== Trim24 (RING-type E3 ubiquitin transferase), Rattus norvegicus ==

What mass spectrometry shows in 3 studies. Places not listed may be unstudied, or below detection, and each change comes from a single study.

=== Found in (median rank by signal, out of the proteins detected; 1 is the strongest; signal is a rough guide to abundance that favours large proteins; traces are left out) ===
  INS-1E cells  no. 4200 of 10000 (1 study)
  heart primordium  no. 4500 of 7200 (1 study)

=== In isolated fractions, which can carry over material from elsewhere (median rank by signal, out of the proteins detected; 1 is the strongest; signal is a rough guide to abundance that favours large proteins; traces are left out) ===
  INS-1E cells, nucleus  no. 1000 of 9300 (1 study)

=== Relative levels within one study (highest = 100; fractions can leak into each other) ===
  fractions of INS-1E cells: nucleus 100, whole 10, membranes 8, cytoplasm 4

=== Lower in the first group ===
  thapsigargin 200 nM (24 h) vs untreated [rat INS-1E insulinoma cells]: 1.5x (n=2)

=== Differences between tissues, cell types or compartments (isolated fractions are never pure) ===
  cytoplasm vs total lysate [Rattus norvegicus INS-1E cells]: 3.8x lower (n=3)
  nucleus vs total lysate [Rattus norvegicus INS-1E cells]: 9.9x higher (n=3)